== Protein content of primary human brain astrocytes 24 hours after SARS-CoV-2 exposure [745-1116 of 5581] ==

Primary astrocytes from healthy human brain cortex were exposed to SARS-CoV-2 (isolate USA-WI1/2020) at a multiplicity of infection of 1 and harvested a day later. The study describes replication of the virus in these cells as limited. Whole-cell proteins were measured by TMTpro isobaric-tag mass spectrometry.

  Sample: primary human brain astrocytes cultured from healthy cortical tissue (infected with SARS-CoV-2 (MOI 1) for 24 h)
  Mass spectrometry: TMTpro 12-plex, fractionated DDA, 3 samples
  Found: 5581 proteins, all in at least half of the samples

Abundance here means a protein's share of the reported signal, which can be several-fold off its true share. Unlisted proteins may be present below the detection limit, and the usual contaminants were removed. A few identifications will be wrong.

745. CUL4B, Cullin-4B [0.028%]
746. ARPC1B, Actin-related protein 2/3 complex subunit 1B [0.028%]
747. AKR1A1, Aldo-keto reductase family 1 member A1 [0.028%]
748. GLS, Glutaminase kidney isoform, mitochondrial [0.028%]
749. TM9SF3, Transmembrane 9 superfamily member 3 [0.028%]
750. SRSF6, Serine/arginine-rich splicing factor 6 [0.028%]
751. PCK2, Phosphoenolpyruvate carboxykinase [GTP], mitochondrial [0.028%]
752. ATP6V1E1, V-type proton ATPase subunit E 1 [0.028%]
753. SFXN1, Sideroflexin-1 [0.028%]
754. OAT, Ornithine aminotransferase, mitochondrial [0.028%]
755. TOR1AIP1, Torsin-1A-interacting protein 1 [0.028%]
756. TMED9, Transmembrane emp24 domain-containing protein 9 [0.028%]
757. NUDC, Nuclear migration protein nudC [0.028%]
758. VASP, Vasodilator-stimulated phosphoprotein [0.028%]
759. OCIAD1, OCIA domain-containing protein 1 [0.028%]
760. HEXA, Beta-hexosaminidase subunit alpha [0.027%]
761. CSE1L, Exportin-2 [0.027%]
762. CNPY2, Protein canopy homolog 2 [0.027%]
763. LNPEP, Leucyl-cystinyl aminopeptidase [0.027%]
764. CYB5R1, NADH-cytochrome b5 reductase 1 [0.027%]
765. HIBCH, 3-hydroxyisobutyryl-CoA hydrolase, mitochondrial [0.027%]
766. FTL, Ferritin light chain [0.027%]
767. EIF4H, Eukaryotic translation initiation factor 4H [0.027%]
768. COL6A3, Collagen alpha-3(VI) chain [0.027%]
769. ATP6V1B2, V-type proton ATPase subunit B, brain isoform [0.027%]
770. CDC5L, Cell division cycle 5-like protein [0.027%]
771. LTA4H, Leukotriene A-4 hydrolase [0.027%]
772. HMGN1, Non-histone chromosomal protein HMG-14 [0.027%]
773. RUVBL1, RuvB-like 1 [0.027%]
774. SUB1, Activated RNA polymerase II transcriptional coactivator p15 [0.027%]
775. NOP58, Nucleolar protein 58 [0.027%]
776. SARS1, Serine--tRNA ligase, cytoplasmic [0.027%]
777. HM13, Signal peptide peptidase [0.027%]
778. EHD1, EH domain-containing protein 1 [0.027%]
779. NUCB1, Nucleobindin-1 [0.027%]
780. TRA2B, Transformer-2 protein homolog beta [0.027%]
781. TMX1, Thioredoxin-related transmembrane protein 1 [0.027%]
782. NUP155, Nuclear pore complex protein Nup155 [0.027%]
783. CSRP1, Cysteine and glycine-rich protein 1 [0.027%]
784. MAPRE1, Microtubule-associated protein RP/EB family member 1 [0.027%]
785. TNKS1BP1, 182 kDa tankyrase-1-binding protein [0.027%]
786. ATIC, Bifunctional purine biosynthesis protein ATIC [0.027%]
787. FILIP1L, Filamin A-interacting protein 1-like [0.027%]
788. RECQL, ATP-dependent DNA helicase Q1 [0.027%]
789. AIFM1, Apoptosis-inducing factor 1, mitochondrial [0.027%]
790. RBM4, RNA-binding protein 4 [0.027%]
791. MTHFD1L, Monofunctional C1-tetrahydrofolate synthase, mitochondrial [0.027%]
792. PSMB1, Proteasome subunit beta type-1 [0.027%]
793. NCEH1, Neutral cholesterol ester hydrolase 1 [0.026%]
794. PAFAH1B2, Platelet-activating factor acetylhydrolase IB subunit alpha2 [0.026%]
795. CAPNS1, Calpain small subunit 1 [0.026%]
796. UBE2N, Ubiquitin-conjugating enzyme E2 N [0.026%]
797. RPS28, Small ribosomal subunit protein eS28 [0.026%]
798. MYL12B, Myosin regulatory light chain 12B [0.026%]
799. NPTN, Neuroplastin [0.026%]
800. GNAI2, Guanine nucleotide-binding protein G(i) subunit alpha-2 [0.026%]
801. ARPC1A, Actin-related protein 2/3 complex subunit 1A [0.026%]
802. RSL1D1, Ribosomal L1 domain-containing protein 1 [0.026%]
803. SERPINB6, Serpin B6 [0.026%]
804. LSS, Lanosterol synthase [0.026%]
805. SACM1L, Phosphatidylinositol-3-phosphatase SAC1 [0.026%]
806. CAPN2, Calpain-2 catalytic subunit [0.026%]
807. SF3A3, Splicing factor 3A subunit 3 [0.026%]
808. PUF60, Poly(U)-binding-splicing factor PUF60 [0.026%]
809. GSN, Gelsolin [0.026%]
810. YWHAG, 14-3-3 protein gamma [0.026%]
811. UBTF, Nucleolar transcription factor 1 [0.026%]
812. CHD4, Chromodomain-helicase-DNA-binding protein 4 [0.026%]
813. PSMA2, Proteasome subunit alpha type-2 [0.026%]
814. LACTB, Serine beta-lactamase-like protein LACTB, mitochondrial [0.026%]
815. SEC11A, Signal peptidase complex catalytic subunit SEC11A [0.026%]
816. GALNT2, Polypeptide N-acetylgalactosaminyltransferase 2 [0.026%]
817. RAB14, Ras-related protein Rab-14 [0.026%]
818. RRAS, Ras-related protein R-Ras [0.026%]
819. MARS1, Methionine--tRNA ligase, cytoplasmic [0.025%]
820. PGM1, Phosphoglucomutase-1 [0.025%]
821. TRMT10C, tRNA methyltransferase 10 homolog C [0.025%]
822. USP14, Ubiquitin carboxyl-terminal hydrolase 14 [0.025%]
823. SSBP1, Single-stranded DNA-binding protein, mitochondrial [0.025%]
824. NUDT21, Cleavage and polyadenylation specificity factor subunit 5 [0.025%]
825. HPCAL1, Hippocalcin-like protein 1 [0.025%]
826. GTF2I, General transcription factor II-I [0.025%]
827. TUBB, Tubulin beta chain [0.025%]
828. FXR1, RNA-binding protein FXR1 [0.025%]
829. PGRMC1, Membrane-associated progesterone receptor component 1 [0.025%]
830. TUBB3, Tubulin beta-3 chain [0.025%]
831. CRAT, Carnitine O-acetyltransferase [0.025%]
832. CTSZ, Cathepsin Z [0.025%]
833. COLGALT1, Procollagen galactosyltransferase 1 [0.025%]
834. HMGB2, High mobility group protein B2 [0.025%]
835. SSRP1, FACT complex subunit SSRP1 [0.025%]
836. DNAJB4, DnaJ homolog subfamily B member 4 [0.025%]
837. G3BP1, Ras GTPase-activating protein-binding protein 1 [0.025%]
838. LBR, Delta(14)-sterol reductase LBR [0.025%]
839. MYO6, Unconventional myosin-VI [0.025%]
840. SPTLC1, Serine palmitoyltransferase 1 [0.025%]
841. CDC42BPB, Serine/threonine-protein kinase MRCK beta [0.025%]
842. FKBP8, Peptidyl-prolyl cis-trans isomerase FKBP8 [0.025%]
843. NDUFV1, NADH dehydrogenase [ubiquinone] flavoprotein 1, mitochondrial [0.025%]
844. RPL9, Large ribosomal subunit protein uL6 [0.025%]
845. UBAP2L, Ubiquitin-associated protein 2-like [0.025%]
846. HNRNPH1, Heterogeneous nuclear ribonucleoprotein H [0.025%]
847. DSP, Desmoplakin [0.025%]
848. CSPG4, Chondroitin sulfate proteoglycan 4 [0.025%]
849. FLOT1, Flotillin-1 [0.025%]
850. SORBS2, Sorbin and SH3 domain-containing protein 2 [0.025%]
851. SNW1, SNW domain-containing protein 1 [0.025%]
852. ERAP2, Endoplasmic reticulum aminopeptidase 2 [0.024%]
853. RANGAP1, Ran GTPase-activating protein 1 [0.024%]
854. ESYT2, Extended synaptotagmin-2 [0.024%]
855. S100A11, Protein S100-A11 [0.024%]
856. COX6C, Cytochrome c oxidase subunit 6C [0.024%]
857. ARCN1, Coatomer subunit delta [0.024%]
858. TJP1, Tight junction protein 1 [0.024%]
859. PYGL, Glycogen phosphorylase, liver form [0.024%]
860. RPS27A, Ubiquitin-ribosomal protein eS31 fusion protein [0.024%]
861. CYCS, Cytochrome c [0.024%]
862. ALDH1A1, Aldehyde dehydrogenase 1A1 [0.024%]
863. FKBP5, Peptidyl-prolyl cis-trans isomerase FKBP5 [0.024%]
864. RBM12, RNA-binding protein 12 [0.024%]
865. GLIPR2, Golgi-associated plant pathogenesis-related protein 1 [0.024%]
866. PSMD7, 26S proteasome non-ATPase regulatory subunit 7 [0.024%]
867. ABCD3, ATP-binding cassette sub-family D member 3 [0.024%]
868. COL5A1, Collagen alpha-1(V) chain [0.024%]
869. EPB41L3, Band 4.1-like protein 3 [0.024%]
870. IMPDH2, Inosine-5'-monophosphate dehydrogenase 2 [0.024%]
871. SH3GL1, Endophilin-A2 [0.024%]
872. PSMD4, 26S proteasome non-ATPase regulatory subunit 4 [0.024%]
873. CAST, Calpastatin [0.024%]
874. TMED4, Transmembrane emp24 domain-containing protein 4 [0.024%]
875. BTF3, Transcription factor BTF3 [0.024%]
876. ACOT7, Cytosolic acyl coenzyme A thioester hydrolase [0.024%]
877. MMUT, Methylmalonyl-CoA mutase, mitochondrial [0.024%]
878. GOLIM4, Golgi integral membrane protein 4 [0.024%]
879. NDUFS3, NADH dehydrogenase [ubiquinone] iron-sulfur protein 3, mitochondrial [0.024%]
880. LUC7L3, Luc7-like protein 3 [0.024%]
881. USP5, Ubiquitin carboxyl-terminal hydrolase 5 [0.024%]
882. LEMD2, LEM domain-containing protein 2 [0.024%]
883. SRPRB, Signal recognition particle receptor subunit beta [0.024%]
884. ABCE1, ATP-binding cassette sub-family E member 1 [0.024%]
885. GOLGA4, Golgin subfamily A member 4 [0.024%]
886. ALDH9A1, 4-trimethylaminobutyraldehyde dehydrogenase [0.024%]
887. PDHX, Pyruvate dehydrogenase protein X component, mitochondrial [0.024%]
888. ITGA5, Integrin alpha-5 [0.023%]
889. SEC63, Translocation protein SEC63 homolog [0.023%]
890. ANP32A, Acidic leucine-rich nuclear phosphoprotein 32 family member A [0.023%]
891. GBP1, Guanylate-binding protein 1 [0.023%]
892. NNMT, Nicotinamide N-methyltransferase [0.023%]
893. GPC4, Glypican-4 [0.023%]
894. ANXA3, Annexin A3 [0.023%]
895. ACOX1, Peroxisomal acyl-coenzyme A oxidase 1 [0.023%]
896. ALDH1L2, Mitochondrial 10-formyltetrahydrofolate dehydrogenase [0.023%]
897. PON2, Serum paraoxonase/arylesterase 2 [0.023%]
898. MT-CO2, Cytochrome c oxidase subunit 2 [0.023%]
899. TPM2, Tropomyosin beta chain [0.023%]
900. AKR1B1, Aldo-keto reductase family 1 member B1 [0.023%]
901. MAP1A, Microtubule-associated protein 1A [0.023%]
902. SH3BGRL, Adapter SH3BGRL [0.023%]
903. UQCRFS1, Cytochrome b-c1 complex subunit Rieske, mitochondrial [0.023%]
904. CPT1A, Carnitine O-palmitoyltransferase 1, liver isoform [0.023%]
905. NDUFA9, NADH dehydrogenase [ubiquinone] 1 alpha subcomplex subunit 9, mitochondrial [0.023%]
906. DHRS4, Dehydrogenase/reductase SDR family member 4 [0.023%]
907. FAM162A, Protein FAM162A [0.023%]
908. RPS20, Small ribosomal subunit protein uS10 [0.023%]
909. XPO1, Exportin-1 [0.023%]
910. DNAJB11, DnaJ homolog subfamily B member 11 [0.023%]
911. TPP2, Tripeptidyl-peptidase 2 [0.023%]
912. CAPN1, Calpain-1 catalytic subunit [0.023%]
913. SRSF9, Serine/arginine-rich splicing factor 9 [0.023%]
914. TPD52L2, Tumor protein D54 [0.023%]
915. YLPM1, YLP motif-containing protein 1 [0.023%]
916. JUP, Junction plakoglobin [0.023%]
917. TAP2, Antigen peptide transporter 2 [0.023%]
918. NBAS, NBAS subunit of NRZ tethering complex [0.023%]
919. DBT, Lipoamide acyltransferase component of branched-chain alpha-keto acid dehydrogenase complex, mitochondrial [0.023%]
920. VCAN, Versican core protein [0.023%]
921. SNRPD2, Small nuclear ribonucleoprotein Sm D2 [0.023%]
922. SFXN3, Sideroflexin-3 [0.023%]
923. PRKCA, Protein kinase C alpha type [0.022%]
924. TMPO, Lamina-associated polypeptide 2, isoforms beta/gamma [0.022%]
925. UFL1, E3 UFM1-protein ligase 1 [0.022%]
926. SCPEP1, Retinoid-inducible serine carboxypeptidase [0.022%]
927. BUB3, Mitotic checkpoint protein BUB3 [0.022%]
928. ENAH, Protein enabled homolog [0.022%]
929. SCRIB, Protein scribble homolog [0.022%]
930. MPST, 3-mercaptopyruvate sulfurtransferase [0.022%]
931. SMARCC2, SWI/SNF complex subunit SMARCC2 [0.022%]
932. LAMP2, Lysosome-associated membrane glycoprotein 2 [0.022%]
933. ARPC3, Actin-related protein 2/3 complex subunit 3 [0.022%]
934. SRP68, Signal recognition particle subunit SRP68 [0.022%]
935. PACSIN2, Protein kinase C and casein kinase substrate in neurons protein 2 [0.022%]
936. HSD17B10, 3-hydroxyacyl-CoA dehydrogenase type-2 [0.022%]
937. SLC39A7, Zinc transporter SLC39A7 [0.022%]
938. HSDL2, Hydroxysteroid dehydrogenase-like protein 2 [0.022%]
939. FSTL1, Follistatin-related protein 1 [0.022%]
940. MESD, LRP chaperone MESD [0.022%]
941. NRP2, Neuropilin-2 [0.022%]
942. UBXN4, UBX domain-containing protein 4 [0.022%]
943. MYDGF, Myeloid-derived growth factor [0.022%]
944. RPS21, Small ribosomal subunit protein eS21 [0.022%]
945. RPS15, Small ribosomal subunit protein uS19 [0.022%]
946. SLIRP, SRA stem-loop-interacting RNA-binding protein, mitochondrial [0.022%]
947. FARSB, Phenylalanine--tRNA ligase beta subunit [0.022%]
948. WNT5A, Protein Wnt-5a [0.022%]
949. IDH1, Isocitrate dehydrogenase [NADP] cytoplasmic [0.022%]
950. CCN2, CCN family member 2 [0.022%]
951. EPHX1, Epoxide hydrolase 1 [0.022%]
952. SDF4, 45 kDa calcium-binding protein [0.022%]
953. USP7, Ubiquitin carboxyl-terminal hydrolase 7 [0.022%]
954. DDX23, Probable ATP-dependent RNA helicase DDX23 [0.021%]
955. H1-0, Histone H1.0 [0.021%]
956. ITGA7, Integrin alpha-7 [0.021%]
957. UBA2, SUMO-activating enzyme subunit 2 [0.021%]
958. PSAP, Prosaposin [0.021%]
959. SAE1, SUMO-activating enzyme subunit 1 [0.021%]
960. MGST3, Glutathione S-transferase 3, mitochondrial [0.021%]
961. MELTF, Melanotransferrin [0.021%]
962. HNRNPUL1, Heterogeneous nuclear ribonucleoprotein U-like protein 1 [0.021%]
963. ARL6IP1, ADP-ribosylation factor-like protein 6-interacting protein 1 [0.021%]
964. DEK, Protein DEK [0.021%]
965. ALDH6A1, Methylmalonate-semialdehyde/malonate-semialdehyde dehydrogenase [acylating], mitochondrial [0.021%]
966. S100A13, Protein S100-A13 [0.021%]
967. DPP3, Dipeptidyl peptidase 3 [0.021%]
968. PSMA5, Proteasome subunit alpha type-5 [0.021%]
969. RPLP2, Large ribosomal subunit protein P2 [0.021%]
970. DBNL, Drebrin-like protein [0.021%]
971. SMC3, Structural maintenance of chromosomes protein 3 [0.021%]
972. MFGE8, Lactadherin [0.021%]
973. PSPC1, Paraspeckle component 1 [0.021%]
974. NAP1L1, Nucleosome assembly protein 1-like 1 [0.021%]
975. GFM1, Elongation factor G, mitochondrial [0.021%]
976. TM9SF2, Transmembrane 9 superfamily member 2 [0.021%]
977. SUMO1, Small ubiquitin-related modifier 1 [0.021%]
978. ACAA1, 3-ketoacyl-CoA thiolase, peroxisomal [0.021%]
979. ARGLU1, Arginine and glutamate-rich protein 1 [0.021%]
980. ATP6V0D1, V-type proton ATPase subunit d 1 [0.021%]
981. CLINT1, Clathrin interactor 1 [0.021%]
982. EHD2, EH domain-containing protein 2 [0.021%]
983. GORASP2, Golgi reassembly-stacking protein 2 [0.021%]
984. PMPCB, Mitochondrial-processing peptidase subunit beta [0.021%]
985. SEC23A, Protein transport protein Sec23A [0.021%]
986. NDUFA12, NADH dehydrogenase [ubiquinone] 1 alpha subcomplex subunit 12 [0.021%]
987. NDUFV2, NADH dehydrogenase [ubiquinone] flavoprotein 2, mitochondrial [0.021%]
988. TNFAIP2, Tumor necrosis factor alpha-induced protein 2 [0.021%]
989. ATP13A1, Endoplasmic reticulum transmembrane helix translocase [0.021%]
990. FAT1, Protocadherin Fat 1 [0.021%]
991. PHPT1, 14 kDa phosphohistidine phosphatase [0.021%]
992. UBR4, E3 ubiquitin-protein ligase UBR4 [0.021%]
993. EIF3I, Eukaryotic translation initiation factor 3 subunit I [0.021%]
994. EIF3D, Eukaryotic translation initiation factor 3 subunit D [0.021%]
995. CAPZA1, F-actin-capping protein subunit alpha-1 [0.02%]
996. COX5B, Cytochrome c oxidase subunit 5B, mitochondrial [0.02%]
997. SORT1, Sortilin [0.02%]
998. AK4, Adenylate kinase 4, mitochondrial [0.02%]
999. CNOT1, CCR4-NOT transcription complex subunit 1 [0.02%]
1000. TST, Thiosulfate sulfurtransferase [0.02%]
1001. SCFD1, Sec1 family domain-containing protein 1 [0.02%]
1002. NDUFS2, NADH dehydrogenase [ubiquinone] iron-sulfur protein 2, mitochondrial [0.02%]
1003. VPS35, Vacuolar protein sorting-associated protein 35 [0.02%]
1004. NRP1, Neuropilin-1 [0.02%]
1005. CHMP4B, Charged multivesicular body protein 4b [0.02%]
1006. FUBP3, Far upstream element-binding protein 3 [0.02%]
1007. FAM120A, Constitutive coactivator of PPAR-gamma-like protein 1 [0.02%]
1008. PRXL2A, Peroxiredoxin-like 2A [0.02%]
1009. SH3BGRL3, SH3 domain-binding glutamic acid-rich-like protein 3 [0.02%]
1010. DNAJC13, DnaJ homolog subfamily C member 13 [0.02%]
1011. EIF3E, Eukaryotic translation initiation factor 3 subunit E [0.02%]
1012. ATP2B4, Plasma membrane calcium-transporting ATPase 4 [0.02%]
1013. ISG15, Ubiquitin-like protein ISG15 [0.02%]
1014. SYNE1, Nesprin-1 [0.02%]
1015. UQCRQ, Cytochrome b-c1 complex subunit 8 [0.02%]
1016. DNM2, Dynamin-2 [0.02%]
1017. STX12, Syntaxin-12 [0.02%]
1018. G3BP2, Ras GTPase-activating protein-binding protein 2 [0.02%]
1019. ALPL, Alkaline phosphatase, tissue-nonspecific isozyme [0.02%]
1020. EDF1, Endothelial differentiation-related factor 1 [0.02%]
1021. POLR2A, DNA-directed RNA polymerase II subunit RPB1 [0.02%]
1022. RBM39, RNA-binding protein 39 [0.02%]
1023. TRIM25, E3 ubiquitin/ISG15 ligase TRIM25 [0.02%]
1024. BAG2, BAG family molecular chaperone regulator 2 [0.02%]
1025. FARP1, FERM, ARHGEF and pleckstrin domain-containing protein 1 [0.02%]
1026. POFUT2, GDP-fucose protein O-fucosyltransferase 2 [0.02%]
1027. RBM3, RNA-binding protein 3 [0.02%]
1028. GNAS, Guanine nucleotide-binding protein G(s) subunit alpha isoforms XLas [0.02%]
1029. H1-10, Histone H1.10 [0.02%]
1030. HCFC1, Host cell factor 1 [0.02%]
1031. HLA-DRA, HLA class II histocompatibility antigen, DR alpha chain [0.02%]
1032. PARVA, Alpha-parvin [0.02%]
1033. DNAJC11, DnaJ homolog subfamily C member 11 [0.02%]
1034. SRP9, Signal recognition particle 9 kDa protein [0.02%]
1035. RDH11, Retinol dehydrogenase 11 [0.02%]
1036. ELOC, Elongin-C [0.02%]
1037. SUN2, SUN domain-containing protein 2 [0.02%]
1038. CAMK2D, Calcium/calmodulin-dependent protein kinase type II subunit delta [0.02%]
1039. EIF2AK2, Interferon-induced, double-stranded RNA-activated protein kinase [0.02%]
1040. EIF3L, Eukaryotic translation initiation factor 3 subunit L [0.019%]
1041. PMPCA, Mitochondrial-processing peptidase subunit alpha [0.019%]
1042. PI4K2A, Phosphatidylinositol 4-kinase type 2-alpha [0.019%]
1043. RAB13, Ras-related protein Rab-13 [0.019%]
1044. SLC25A11, Mitochondrial 2-oxoglutarate/malate carrier protein [0.019%]
1045. ARSB, Arylsulfatase B [0.019%]
1046. HLA-A, HLA class I histocompatibility antigen, A alpha chain [0.019%]
1047. ETHE1, Persulfide dioxygenase ETHE1, mitochondrial [0.019%]
1048. GRB2, Growth factor receptor-bound protein 2 [0.019%]
1049. ABHD10, Palmitoyl-protein thioesterase ABHD10, mitochondrial [0.019%]
1050. ACSF2, Medium-chain acyl-CoA ligase ACSF2, mitochondrial [0.019%]
1051. PCBP1, Poly(rC)-binding protein 1 [0.019%]
1052. CBX1, Chromobox protein homolog 1 [0.019%]
1053. PAFAH1B1, Platelet-activating factor acetylhydrolase IB subunit beta [0.019%]
1054. ANP32B, Acidic leucine-rich nuclear phosphoprotein 32 family member B [0.019%]
1055. COL4A2, Collagen alpha-2(IV) chain [0.019%]
1056. NPC1, NPC intracellular cholesterol transporter 1 [0.019%]
1057. KLC1, Kinesin light chain 1 [0.019%]
1058. AIMP2, Aminoacyl tRNA synthase complex-interacting multifunctional protein 2 [0.019%]
1059. NUP214, Nuclear pore complex protein Nup214 [0.019%]
1060. NAP1L4, Nucleosome assembly protein 1-like 4 [0.019%]
1061. NCKAP1, Nck-associated protein 1 [0.019%]
1062. USP9X, Ubiquitin carboxyl-terminal hydrolase 9X [0.019%]
1063. PSMB2, Proteasome subunit beta type-2 [0.019%]
1064. CAPG, Macrophage-capping protein [0.019%]
1065. PABPN1, Polyadenylate-binding protein 2 [0.019%]
1066. NDUFA8, NADH dehydrogenase [ubiquinone] 1 alpha subcomplex subunit 8 [0.019%]
1067. GART, Trifunctional purine biosynthetic protein adenosine-3 [0.019%]
1068. PSMD8, 26S proteasome non-ATPase regulatory subunit 8 [0.019%]
1069. MIA3, Transport and Golgi organization protein 1 homolog [0.019%]
1070. RAE1, mRNA export factor RAE1 [0.019%]
1071. RNH1, Ribonuclease inhibitor [0.019%]
1072. IFIT3, Interferon-induced protein with tetratricopeptide repeats 3 [0.019%]
1073. DDX3X, ATP-dependent RNA helicase DDX3X [0.019%]
1074. NDUFB6, NADH dehydrogenase [ubiquinone] 1 beta subcomplex subunit 6 [0.019%]
1075. FKBP7, Peptidyl-prolyl cis-trans isomerase FKBP7 [0.019%]
1076. LAMA5, Laminin subunit alpha-5 [0.019%]
1077. PABPC1, Polyadenylate-binding protein 1 [0.019%]
1078. UGGT2, UDP-glucose:glycoprotein glucosyltransferase 2 [0.019%]
1079. EIF2S2, Eukaryotic translation initiation factor 2 subunit 2 [0.019%]
1080. PRPF4, U4/U6 small nuclear ribonucleoprotein Prp4 [0.019%]
1081. CHID1, Chitinase domain-containing protein 1 [0.019%]
1082. H2AZ2, Histone H2A.V [0.019%]
1083. IGF2BP2, Insulin-like growth factor 2 mRNA-binding protein 2 [0.018%]
1084. CCAR1, Cell division cycle and apoptosis regulator protein 1 [0.018%]
1085. ACAD9, Complex I assembly factor ACAD9, mitochondrial [0.018%]
1086. ERLIN1, Erlin-1 [0.018%]
1087. STAU1, Double-stranded RNA-binding protein Staufen homolog 1 [0.018%]
1088. LGMN, Legumain [0.018%]
1089. GPX8, Probable glutathione peroxidase 8 [0.018%]
1090. RPS27L, Ribosomal protein eS27-like [0.018%]
1091. MAN2A1, Alpha-mannosidase 2 [0.018%]
1092. XRN2, 5'-3' exoribonuclease 2 [0.018%]
1093. CLPX, ATP-dependent clpX-like chaperone, mitochondrial [0.018%]
1094. NSFL1C, NSFL1 cofactor p47 [0.018%]
1095. YWHAB, 14-3-3 protein beta/alpha [0.018%]
1096. PPT1, Palmitoyl-protein thioesterase 1 [0.018%]
1097. H1-4, Histone H1.4 [0.018%]
1098. MAGT1, Dolichyl-diphosphooligosaccharide--protein glycosyltransferase subunit MAGT1 [0.018%]
1099. RPL30, Large ribosomal subunit protein eL30 [0.018%]
1100. H2AX, Histone H2AX [0.018%]
1101. COPS4, COP9 signalosome complex subunit 4 [0.018%]
1102. YME1L1, ATP-dependent zinc metalloprotease YME1L1 [0.018%]
1103. TPP1, Tripeptidyl-peptidase 1 [0.018%]
1104. FAP, Prolyl endopeptidase FAP [0.018%]
1105. CRYZ, Quinone oxidoreductase [0.018%]
1106. FLII, Protein flightless-1 homolog [0.018%]
1107. CASK, Peripheral plasma membrane protein CASK [0.018%]
1108. U2AF1, Splicing factor U2AF 35 kDa subunit [0.018%]
1109. NUP205, Nuclear pore complex protein Nup205 [0.018%]
1110. PCYT1A, Choline-phosphate cytidylyltransferase A [0.018%]
1111. HARS1, Histidine--tRNA ligase, cytoplasmic [0.018%]
1112. TMEM214, Transmembrane protein 214 [0.018%]
1113. SMCHD1, Structural maintenance of chromosomes flexible hinge domain-containing protein 1 [0.018%]
1114. DHX30, ATP-dependent RNA helicase DHX30 [0.018%]
1115. CBX5, Chromobox protein homolog 5 [0.018%]
1116. GLO1, Lactoylglutathione lyase [0.018%]